Title: Oryza sativa OsJ_15179 (Amine oxidase) [A3AUU3]

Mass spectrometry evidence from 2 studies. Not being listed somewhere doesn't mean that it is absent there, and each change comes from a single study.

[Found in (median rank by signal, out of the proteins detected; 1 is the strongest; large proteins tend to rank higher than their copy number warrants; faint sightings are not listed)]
• seed | no. 860 of 6000 (1 study)
• leaf | no. 3000 of 7700 (2 studies, 2000 to 4000)

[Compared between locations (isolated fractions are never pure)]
• Oryza sativa | seed vs leaf | 3.2-fold higher (n=3)